SRPX2 (sushi repeat containing protein X-linked 2) in Sus scrofa

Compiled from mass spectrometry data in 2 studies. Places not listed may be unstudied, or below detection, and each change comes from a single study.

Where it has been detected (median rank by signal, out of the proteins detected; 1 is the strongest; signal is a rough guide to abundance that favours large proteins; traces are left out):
• articular cartilage  #45 of 520 (1 study)
• longissimus dorsi muscle  #3200 of 5100 (1 study)

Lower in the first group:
• 6 months vs 0 months old, large-body Lijiang pigs — longissimus dorsi muscle of large-body Lijiang pigs — quantified only in large 0 mo (n=3)
• 6 months vs 0 months old, small-body Lijiang pigs — longissimus dorsi muscle of small-body Lijiang pigs — quantified only in small 0 mo (n=3)